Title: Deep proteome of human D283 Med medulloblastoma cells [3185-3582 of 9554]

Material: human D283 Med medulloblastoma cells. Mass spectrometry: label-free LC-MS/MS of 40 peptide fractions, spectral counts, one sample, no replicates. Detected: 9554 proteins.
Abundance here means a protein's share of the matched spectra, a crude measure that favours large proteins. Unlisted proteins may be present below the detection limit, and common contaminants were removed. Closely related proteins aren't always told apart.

rank	gene	name	abundance (ppm)
3185	ELL	RNA polymerase II elongation factor ELL	87
3186	ROR2	Tyrosine-protein kinase transmembrane receptor ROR2	87
3187	UTP6	U3 small nucleolar RNA-associated protein 6 homolog	87
3188	TDRKH	Tudor and KH domain-containing protein	87
3189	VPS25	Vacuolar protein-sorting-associated protein 25	87
3190	EPC1	Enhancer of polycomb homolog 1	87
3191	SV2A	Synaptic vesicle glycoprotein 2A	87
3192	NCAPH2	Condensin-2 complex subunit H2	87
3193	KIAA1614	Uncharacterized protein KIAA1614	87
3194	LMF2	Lipase maturation factor 2	87
3195	CGGBP1	CGG triplet repeat-binding protein 1	87
3196	MRPL17	Large ribosomal subunit protein bL17m	87
3197	CCNT1	Cyclin-T1	87
3198	GDI1	Rab GDP dissociation inhibitor alpha	87
3199	UBE2K	Ubiquitin-conjugating enzyme E2 K	87
3200	PDP1	[Pyruvate dehydrogenase [acetyl-transferring]]-phosphatase 1, mitochondrial	87
3201	RBPJ	Recombining binding protein suppressor of hairless	87
3202	FDPS	Farnesyl pyrophosphate synthase	87
3203	COIL	Coilin	87
3204	PWWP3A	PWWP domain-containing DNA repair factor 3A	87
3205	ASXL1	Polycomb group protein ASXL1	85
3206	ZBTB48	Zinc finger and BTB domain-containing protein 48	85
3207	INSM2	Insulinoma-associated protein 2	85
3208	P3H3	Prolyl 3-hydroxylase 3	85
3209	DAAM1	Disheveled-associated activator of morphogenesis 1	85
3210	CHORDC1	Cysteine and histidine-rich domain-containing protein 1	85
3211	CDC7	Cell division cycle 7-related protein kinase	85
3212	MORC3	MORC family CW-type zinc finger protein 3	85
3213	FPGS	Folylpolyglutamate synthase, mitochondrial	85
3214	PHC1	Polyhomeotic-like protein 1	85
3215	CHTF18	Chromosome transmission fidelity protein 18 homolog	85
3216	ZBTB18	Zinc finger and BTB domain-containing protein 18	85
3217	CYP27B1	25-hydroxyvitamin D-1 alpha hydroxylase, mitochondrial	85
3218	HMCES	Abasic site processing protein HMCES	85
3219	RAPH1	Ras-associated and pleckstrin homology domains-containing protein 1	85
3220	USP13	Ubiquitin carboxyl-terminal hydrolase 13	85
3221	RNPC3	RNA-binding region-containing protein 3	85
3222	POMK	Protein O-mannose kinase	85
3223	PRPF38A	Pre-mRNA-splicing factor 38A	85
3224	RTCA	RNA 3'-terminal phosphate cyclase	85
3225	PPM1A	Protein phosphatase 1A	85
3226	MICAL1	[F-actin]-monooxygenase MICAL1	85
3227	PIH1D1	PIH1 domain-containing protein 1	85
3228	C17orf75	Protein Njmu-R1	85
3229	NUDT16L1	Tudor-interacting repair regulator protein	85
3230	CLCN5	H(+)/Cl(-) exchange transporter 5	85
3231	RBM34	RNA-binding protein 34	85
3232	SNX2	Sorting nexin-2	85
3233	ZEB1	Zinc finger E-box-binding homeobox 1	85
3234	ACTA2/ACTG2	Actin, aortic smooth muscle	85
3235	SLU7	Pre-mRNA-splicing factor SLU7	85
3236	SLC35E1	Solute carrier family 35 member E1	85
3237	TAOK2	Serine/threonine-protein kinase TAO2	85
3238	PDE3B	cGMP-inhibited 3',5'-cyclic phosphodiesterase 3B	85
3239	CLK3	Dual specificity protein kinase CLK3	85
3240	LCOR	Ligand-dependent corepressor	85
3241	SLC25A32	Solute carrier family 25 member 32	85
3242	SNAPC4	snRNA-activating protein complex subunit 4	85
3243	TERF2	Telomeric repeat-binding factor 2	85
3244	ERF	ETS domain-containing transcription factor ERF	85
3245	GTF2H1	General transcription factor IIH subunit 1	85
3246	PDPK1	3-phosphoinositide-dependent protein kinase 1	85
3247	LRCH1	Leucine-rich repeat and calponin homology domain-containing protein 1	85
3248	GTF2B	Transcription initiation factor IIB	85
3249	KMT2C	Histone-lysine N-methyltransferase 2C	85
3250	TUT1	Speckle targeted PIP5K1A-regulated poly(A) polymerase	85
3251	BICD1	Protein bicaudal D homolog 1	85
3252	MPRIP	Myosin phosphatase Rho-interacting protein	85
3253	NUP37	Nucleoporin Nup37	85
3254	MRPS28	Small ribosomal subunit protein bS1m	85
3255	TCF25	Ribosome quality control complex subunit TCF25	85
3256	CEP120	Centrosomal protein of 120 kDa	85
3257	ARMC9	LisH domain-containing protein ARMC9	85
3258	STXBP5	Syntaxin-binding protein 5	85
3259	EPHA2	Ephrin type-A receptor 2	85
3260	ZDBF2	DBF4-type zinc finger-containing protein 2	83
3261	PHF10	PHD finger protein 10	83
3262	NDUFAF3	NADH dehydrogenase [ubiquinone] 1 alpha subcomplex assembly factor 3	83
3263	LRIG2	Leucine-rich repeats and immunoglobulin-like domains protein 2	83
3264	SIK2	Serine/threonine-protein kinase SIK2	83
3265	UBE2L3	Ubiquitin-conjugating enzyme E2 L3	83
3266	PURA	Transcriptional activator protein Pur-alpha	83
3267	PPIE	Peptidyl-prolyl cis-trans isomerase E	83
3268	SNRPE	Small nuclear ribonucleoprotein E	83
3269	CBFA2T2	Protein CBFA2T2	83
3270	ACOT7	Cytosolic acyl coenzyme A thioester hydrolase	83
3271	PDZRN3	E3 ubiquitin-protein ligase PDZRN3	83
3272	NAE1	NEDD8-activating enzyme E1 regulatory subunit	83
3273	RCC1L	RCC1-like G exchanging factor-like protein	83
3274	TEAD3	Transcriptional enhancer factor TEF-5	83
3275	PKMYT1	Membrane-associated tyrosine- and threonine-specific cdc2-inhibitory kinase	83
3276	NIF3L1	NIF3-like protein 1	83
3277	ZNF316	Zinc finger protein 316	83
3278	DENND5A	DENN domain-containing protein 5A	83
3279	UBE2Z	Ubiquitin-conjugating enzyme E2 Z	83
3280	TCAF1	TRPM8 channel-associated factor 1	83
3281	POM121	Nuclear envelope pore membrane protein POM 121	83
3282	VMA21	Vacuolar ATPase assembly integral membrane protein VMA21	83
3283	AAR2	Protein AAR2 homolog	83
3284	RSAD1	Radical S-adenosyl methionine domain-containing protein 1, mitochondrial	83
3285	ARSF	Arylsulfatase F	83
3286	OAT	Ornithine aminotransferase, mitochondrial	83
3287	ZNF724	Zinc finger protein 724	83
3288	SRGAP1	SLIT-ROBO Rho GTPase-activating protein 1	83
3289	ANKZF1	tRNA endonuclease ANKZF1	83
3290	ABT1	Activator of basal transcription 1	83
3291	RBM47	RNA-binding protein 47	83
3292	MAPK7	Mitogen-activated protein kinase 7	83
3293	HTATSF1	17S U2 SnRNP complex component HTATSF1	83
3294	PEX14	Peroxisomal membrane protein PEX14	83
3295	MTX1	Metaxin-1	83
3296	PON2	Serum paraoxonase/arylesterase 2	83
3297	NTPCR	Cancer-related nucleoside-triphosphatase	83
3298	SLC26A2	Sulfate transporter	83
3299	ACAT2	Acetyl-CoA acetyltransferase, cytosolic	83
3300	ARHGEF7	Rho guanine nucleotide exchange factor 7	83
3301	CDK5RAP3	CDK5 regulatory subunit-associated protein 3	83
3302	IRGQ	Immunity-related GTPase family Q protein	83
3303	SENP6	Sentrin-specific protease 6	83
3304	COL4A2	Collagen alpha-2(IV) chain	83
3305	APPL1	DCC-interacting protein 13-alpha	83
3306	LTBP3	Latent-transforming growth factor beta-binding protein 3	83
3307	QRSL1	Glutamyl-tRNA(Gln) amidotransferase subunit A, mitochondrial	83
3308	ATG16L1	Autophagy-related protein 16-1	83
3309	TIGD2	Tigger transposable element-derived protein 2	83
3310	MTAP	S-methyl-5'-thioadenosine phosphorylase	83
3311	MTIF2	Translation initiation factor IF-2, mitochondrial	83
3312	EXOC5	Exocyst complex component 5	83
3313	ZNF770	Zinc finger protein 770	83
3314	ZNF737	Zinc finger protein 737	83
3315	DISP2	Protein dispatched homolog 2	83
3316	CWF19L1	CWF19-like protein 1	83
3317	INTS13	Integrator complex subunit 13	83
3318	PPP2R5A	Serine/threonine-protein phosphatase 2A 56 kDa regulatory subunit alpha isoform	83
3319	MAPK8	Mitogen-activated protein kinase 8	83
3320	PELO	Protein pelota homolog	83
3321	RTN1	Reticulon-1	83
3322	ATP1B1	Sodium/potassium-transporting ATPase subunit beta-1	83
3323	FYN	Tyrosine-protein kinase Fyn	83
3324	METTL9	Protein-L-histidine N-pros-methyltransferase	83
3325	EMC3	ER membrane protein complex subunit 3	83
3326	ASTN2	Astrotactin-2	83
3327	NEK7	Serine/threonine-protein kinase Nek7	83
3328	SULT1A1	Sulfotransferase 1A1	82
3329	SORL1	Sortilin-related receptor	82
3330	COX5A	Cytochrome c oxidase subunit 5A, mitochondrial	82
3331	CEP135	Centrosomal protein of 135 kDa	82
3332	TRMT61A	tRNA (adenine(58)-N(1))-methyltransferase catalytic subunit TRMT61A	82
3333	OSGEPL1	tRNA N6-adenosine threonylcarbamoyltransferase, mitochondrial	82
3334	NUCKS1	Nuclear ubiquitous casein and cyclin-dependent kinase substrate 1	82
3335	NCOA6	Nuclear receptor coactivator 6	82
3336	MBTPS1	Membrane-bound transcription factor site-1 protease	82
3337	TTC5	Tetratricopeptide repeat protein 5	82
3338	GLO1	Lactoylglutathione lyase	82
3339	PHKA1	Phosphorylase b kinase regulatory subunit alpha, skeletal muscle isoform	82
3340	CNST	Consortin	82
3341	NCSTN	Nicastrin	82
3342	ABHD12	Lysophosphatidylserine lipase ABHD12	82
3343	SCARB1	Scavenger receptor class B member 1	82
3344	NECTIN2	Nectin-2	82
3345	GZF1	GDNF-inducible zinc finger protein 1	82
3346	OSBPL5	Oxysterol-binding protein-related protein 5	82
3347	GALK1	Galactokinase	82
3348	BCL9	B-cell CLL/lymphoma 9 protein	82
3349	ADCY9	Adenylate cyclase type 9	82
3350	DNAJC7	DnaJ homolog subfamily C member 7	82
3351	HSF1	Heat shock factor protein 1	82
3352	PPP5C	Serine/threonine-protein phosphatase 5	82
3353	GNS	N-acetylglucosamine-6-sulfatase	82
3354	POLB	DNA polymerase beta	82
3355	GTPBP6	Putative GTP-binding protein 6	82
3356	PRKD2	Serine/threonine-protein kinase D2	82
3357	ATG4B	Cysteine protease ATG4B	82
3358	BAG2	BAG family molecular chaperone regulator 2	82
3359	MEIOC	Meiosis-specific coiled-coil domain-containing protein MEIOC	82
3360	HMBS	Porphobilinogen deaminase	82
3361	CCDC137	Coiled-coil domain-containing protein 137	82
3362	ACSL1	Long-chain-fatty-acid--CoA ligase 1	82
3363	PSMF1	Proteasome inhibitor PI31 subunit	82
3364	WDR35	WD repeat-containing protein 35	82
3365	NUP58	Nucleoporin p58/p45	82
3366	TBC1D24	TBC1 domain family member 24	82
3367	TEFM	Transcription elongation factor, mitochondrial	82
3368	PRIM2	DNA primase large subunit	82
3369	SMTN	Smoothelin	82
3370	CUL5	Cullin-5	82
3371	IGDCC4	Immunoglobulin superfamily DCC subclass member 4	82
3372	CCDC93	Coiled-coil domain-containing protein 93	82
3373	INTS11	Integrator complex subunit 11	82
3374	GPAM	Glycerol-3-phosphate acyltransferase 1, mitochondrial	82
3375	NAXD	ATP-dependent (S)-NAD(P)H-hydrate dehydratase	82
3376	HDAC6	Protein deacetylase HDAC6	82
3377	DIAPH2	Protein diaphanous homolog 2	82
3378	PSMD7	26S proteasome non-ATPase regulatory subunit 7	82
3379	HS2ST1	Heparan sulfate 2-O-sulfotransferase 1	82
3380	LIMD1	LIM domain-containing protein 1	82
3381	PKN1	Serine/threonine-protein kinase N1	82
3382	TUBB4A	Tubulin beta-4A chain	82
3383	CDK18	Cyclin-dependent kinase 18	82
3384	ACSF2	Medium-chain acyl-CoA ligase ACSF2, mitochondrial	82
3385	IRF3	Interferon regulatory factor 3	82
3386	NCOA7	Nuclear receptor coactivator 7	82
3387	RAD54L	DNA repair and recombination protein RAD54-like	82
3388	MED13L	Mediator of RNA polymerase II transcription subunit 13-like	82
3389	FRG1	Protein FRG1	82
3390	TSN	Translin	82
3391	MRPL19	Large ribosomal subunit protein bL19m	82
3392	PSMB5	Proteasome subunit beta type-5	82
3393	POLR2C	DNA-directed RNA polymerase II subunit RPB3	82
3394	BAP1	Ubiquitin carboxyl-terminal hydrolase BAP1	80
3395	C3	Complement C3	80
3396	TRERF1	Transcriptional-regulating factor 1	80
3397	TIPRL	TIP41-like protein	80
3398	HIVEP1	Zinc finger protein 40	80
3399	PIK3CA	Phosphatidylinositol 4,5-bisphosphate 3-kinase catalytic subunit alpha isoform	80
3400	MAPK14	Mitogen-activated protein kinase 14	80
3401	SMARCE1	SWI/SNF-related matrix-associated actin-dependent regulator of chromatin subfamily E member 1	80
3402	NSA2	Ribosome biogenesis protein NSA2 homolog	80
3403	MORF4L1	Mortality factor 4-like protein 1	80
3404	PGRMC2	Membrane-associated progesterone receptor component 2	80
3405	CAPZA1	F-actin-capping protein subunit alpha-1	80
3406	CDK6	Cyclin-dependent kinase 6	80
3407	NAA10	N-alpha-acetyltransferase 10	80
3408	LYPLA2	Acyl-protein thioesterase 2	80
3409	PIAS2	E3 SUMO-protein ligase PIAS2	80
3410	INPP5F	Phosphatidylinositide phosphatase SAC2	80
3411	PDK2	[Pyruvate dehydrogenase (acetyl-transferring)] kinase isozyme 2, mitochondrial	80
3412	RABGGTA	Geranylgeranyl transferase type-2 subunit alpha	80
3413	SESN3	Sestrin-3	80
3414	TAF5L	TAF5-like RNA polymerase II p300/CBP-associated factor-associated factor 65 kDa subunit 5L	80
3415	ZNF420	Zinc finger protein 420	80
3416	MEN1	Menin	80
3417	ALCAM	CD166 antigen	80
3418	ARMH3	Armadillo-like helical domain-containing protein 3	80
3419	MGME1	Mitochondrial genome maintenance exonuclease 1	80
3420	PRCC	Proline-rich protein PRCC	80
3421	ADD3	Gamma-adducin	80
3422	D2HGDH	D-2-hydroxyglutarate dehydrogenase, mitochondrial	80
3423	ZNF608	Zinc finger protein 608	80
3424	UBR3	E3 ubiquitin-protein ligase UBR3	80
3425	PDPR	Pyruvate dehydrogenase phosphatase regulatory subunit, mitochondrial	80
3426	HJURP	Holliday junction recognition protein	80
3427	RFX7	DNA-binding protein RFX7	80
3428	NDUFAF6	NADH dehydrogenase (ubiquinone) complex I, assembly factor 6	80
3429	PSMA5	Proteasome subunit alpha type-5	80
3430	ZFP91	E3 ubiquitin-protein ligase ZFP91	80
3431	SIGMAR1	Sigma non-opioid intracellular receptor 1	80
3432	GHITM	Growth hormone-inducible transmembrane protein	80
3433	THYN1	Thymocyte nuclear protein 1	80
3434	CDC16	Cell division cycle protein 16 homolog	80
3435	MAP2K3	Dual specificity mitogen-activated protein kinase kinase 3	80
3436	ZKSCAN1	Zinc finger protein with KRAB and SCAN domains 1	80
3437	BICC1	Protein bicaudal C homolog 1	80
3438	ATP6AP2	Renin receptor	80
3439	PTPN14	Tyrosine-protein phosphatase non-receptor type 14	80
3440	SDF2L1	Stromal cell-derived factor 2-like protein 1	80
3441	PLEKHH3	Pleckstrin homology domain-containing family H member 3	80
3442	SASH1	SAM and SH3 domain-containing protein 1	80
3443	MOSPD2	Motile sperm domain-containing protein 2	80
3444	GOLPH3	Golgi phosphoprotein 3	80
3445	ASMTL	Probable bifunctional dTTP/UTP pyrophosphatase/methyltransferase protein	80
3446	MARS2	Methionine--tRNA ligase, mitochondrial	80
3447	RERE	Arginine-glutamic acid dipeptide repeats protein	80
3448	ELOVL5	Very long chain fatty acid elongase 5	80
3449	TMEM109	Voltage-gated monoatomic cation channel TMEM109	80
3450	SNAP23	Synaptosomal-associated protein 23	80
3451	NIT1	Deaminated glutathione amidase	80
3452	WAC	WW domain-containing adapter protein with coiled-coil	80
3453	ZDHHC17	Palmitoyltransferase ZDHHC17	80
3454	MARCHF5	E3 ubiquitin-protein ligase MARCHF5	80
3455	COX15	Heme A synthase COX15	80
3456	CORO1B	Coronin-1B	80
3457	NUP88	Nuclear pore complex protein Nup88	80
3458	CAMK2G	Calcium/calmodulin-dependent protein kinase type II subunit gamma	78
3459	CDKAL1	Threonylcarbamoyladenosine tRNA methylthiotransferase	78
3460	AK1	Adenylate kinase isoenzyme 1	78
3461	AKR7A2	Aflatoxin B1 aldehyde reductase member 2	78
3462	AKAP8	A-kinase anchor protein 8	78
3463	EXOG	Nuclease EXOG, mitochondrial	78
3464	COQ6	Ubiquinone biosynthesis monooxygenase COQ6, mitochondrial	78
3465	ICAM5	Intercellular adhesion molecule 5	78
3466	LYAR	Cell growth-regulating nucleolar protein	78
3467	SLC25A17	Peroxisomal membrane protein PMP34	78
3468	ZGPAT	Zinc finger CCCH-type with G patch domain-containing protein	78
3469	PRKD1	Serine/threonine-protein kinase D1	78
3470	DCTN4	Dynactin subunit 4	78
3471	PPID	Peptidyl-prolyl cis-trans isomerase D	78
3472	IMP4	U3 small nucleolar ribonucleoprotein protein IMP4	78
3473	RAD18	E3 ubiquitin-protein ligase RAD18	78
3474	LACTB	Serine beta-lactamase-like protein LACTB, mitochondrial	78
3475	DCT	L-dopachrome tautomerase	78
3476	TRPM4	Transient receptor potential cation channel subfamily M member 4	78
3477	REXO1	RNA exonuclease 1 homolog	78
3478	TNS3	Tensin-3	78
3479	GARRE1	Granule associated Rac and RHOG effector protein 1	78
3480	LRP6	Low-density lipoprotein receptor-related protein 6	78
3481	TBCC	Tubulin-specific chaperone C	78
3482	NDUFAF7	Protein arginine methyltransferase NDUFAF7, mitochondrial	78
3483	GALNT1	Polypeptide N-acetylgalactosaminyltransferase 1	78
3484	TMF1	TATA element modulatory factor	78
3485	EIF4A2	Eukaryotic initiation factor 4A-II	78
3486	PSMD10	26S proteasome non-ATPase regulatory subunit 10	78
3487	MLLT1	Protein ENL	78
3488	PPIG	Peptidyl-prolyl cis-trans isomerase G	78
3489	SUMF2	Inactive C-alpha-formylglycine-generating enzyme 2	78
3490	NDUFB6	NADH dehydrogenase [ubiquinone] 1 beta subcomplex subunit 6	78
3491	DOCK6	Dedicator of cytokinesis protein 6	78
3492	CYP20A1	Cytochrome P450 20A1	78
3493	SCAF11	Protein SCAF11	78
3494	CELF2	CUGBP Elav-like family member 2	78
3495	RFT1	Man(5)GlcNAc(2)-PP-dolichol translocation protein RFT1	78
3496	MRPL24	Large ribosomal subunit protein uL24m	78
3497	BPHL	Serine hydrolase BPHL	78
3498	ATP6V1E1	V-type proton ATPase subunit E 1	78
3499	ZRANB3	DNA annealing helicase and endonuclease ZRANB3	78
3500	B3GLCT	Beta-1,3-glucosyltransferase	78
3501	FRMPD2	FERM and PDZ domain-containing protein 2	78
3502	GNA11	Guanine nucleotide-binding protein subunit alpha-11	78
3503	PRKACA	cAMP-dependent protein kinase catalytic subunit alpha	78
3504	ORC5	Origin recognition complex subunit 5	78
3505	RNF214	RING finger protein 214	78
3506	PPAN	Suppressor of SWI4 1 homolog	78
3507	NDST1	Bifunctional heparan sulfate N-deacetylase/N-sulfotransferase 1	78
3508	SSH2	Protein phosphatase Slingshot homolog 2	78
3509	STIL	SCL-interrupting locus protein	78
3510	ATP11C	Phospholipid-transporting ATPase IG	78
3511	PPP4R1	Serine/threonine-protein phosphatase 4 regulatory subunit 1	78
3512	BTRC	F-box/WD repeat-containing protein 1A	78
3513	SMARCD3	SWI/SNF-related matrix-associated actin-dependent regulator of chromatin subfamily D member 3	78
3514	PIP4K2A	Phosphatidylinositol 5-phosphate 4-kinase type-2 alpha	78
3515	RPP38	Ribonuclease P protein subunit p38	78
3516	DCAF10	DDB1- and CUL4-associated factor 10	78
3517	CLPB	Mitochondrial disaggregase	78
3518	HS1BP3	HCLS1-binding protein 3	78
3519	EXOSC5	Exosome complex component RRP46	78
3520	DTNB	Dystrobrevin beta	78
3521	EMC8	ER membrane protein complex subunit 8	78
3522	GOSR2	Golgi SNAP receptor complex member 2	78
3523	NEPRO	Nucleolus and neural progenitor protein	78
3524	KLHL15	Kelch-like protein 15	78
3525	CUX2	Homeobox protein cut-like 2	78
3526	UBFD1	Ubiquitin domain-containing protein UBFD1	78
3527	ACP1	Low molecular weight phosphotyrosine protein phosphatase	78
3528	RNF126	E3 ubiquitin-protein ligase RNF126	78
3529	HINT3	Adenosine 5'-monophosphoramidase HINT3	78
3530	POGK	Pogo transposable element with KRAB domain	78
3531	PHF20L1	PHD finger protein 20-like protein 1	78
3532	TFAM	Transcription factor A, mitochondrial	78
3533	CCZ1B	Vacuolar fusion protein CCZ1 homolog B	78
3534	SPECC1	Cytospin-B	78
3535	TXNDC16	Thioredoxin domain-containing protein 16	78
3536	MIB2	E3 ubiquitin-protein ligase MIB2	78
3537	POC5	Centrosomal protein POC5	78
3538	CHST14	Carbohydrate sulfotransferase 14	76
3539	GMPPB	Mannose-1-phosphate guanylyltransferase catalytic subunit beta	76
3540	EML2	Echinoderm microtubule-associated protein-like 2	76
3541	GTF2F2	General transcription factor IIF subunit 2	76
3542	ZNF362	Zinc finger protein 362	76
3543	PTGR1	Prostaglandin reductase 1	76
3544	FNBP1L	Formin-binding protein 1-like	76
3545	PIEZO1	Piezo-type mechanosensitive ion channel component 1	76
3546	CTSC	Dipeptidyl peptidase 1	76
3547	GOLGA5	Golgin subfamily A member 5	76
3548	NBEAL1	Neurobeachin-like protein 1	76
3549	AHNAK2	Protein AHNAK2	76
3550	TOR1A	Torsin-1A	76
3551	SYVN1	E3 ubiquitin-protein ligase synoviolin	76
3552	SMG9	Nonsense-mediated mRNA decay factor SMG9	76
3553	ASPSCR1	Tether containing UBX domain for GLUT4	76
3554	MED27	Mediator of RNA polymerase II transcription subunit 27	76
3555	TMEM68	DGAT1/2-independent enzyme synthesizing storage lipids	76
3556	FHL2	Four and a half LIM domains protein 2	76
3557	BCORL1	BCL-6 corepressor-like protein 1	76
3558	SCLY	Selenocysteine lyase	76
3559	RMDN3	Regulator of microtubule dynamics protein 3	76
3560	SSX2IP	Afadin- and alpha-actinin-binding protein	76
3561	POLG2	DNA polymerase subunit gamma-2	76
3562	FUT8	Alpha-(1,6)-fucosyltransferase	76
3563	CKAP2L	Cytoskeleton-associated protein 2-like	76
3564	RABEPK	Rab9 effector protein with kelch motifs	76
3565	PREPL	Prolyl endopeptidase-like	76
3566	MMP14	Matrix metalloproteinase-14	76
3567	GLI2	Zinc finger protein GLI2	76
3568	N4BP1	NEDD4-binding protein 1	76
3569	RPGRIP1	X-linked retinitis pigmentosa GTPase regulator-interacting protein 1	76
3570	KLF16	Krueppel-like factor 16	76
3571	UBE3B	Ubiquitin-protein ligase E3B	76
3572	HSPA4L	Heat shock 70 kDa protein 4L	76
3573	DHRS13	Dehydrogenase/reductase SDR family member 13	76
3574	FANCA	Fanconi anemia group A protein	76
3575	INTS6L	Integrator complex subunit 6-like	76
3576	ROCK2	Rho-associated protein kinase 2	76
3577	DUSP12	Dual specificity protein phosphatase 12	76
3578	HAUS1	HAUS augmin-like complex subunit 1	76
3579	ALDH16A1	Aldehyde dehydrogenase family 16 member A1	76
3580	CC2D1B	Coiled-coil and C2 domain-containing protein 1B	76
3581	LDLR	Low-density lipoprotein receptor	76
3582	TBL1X	F-box-like/WD repeat-containing protein TBL1X	76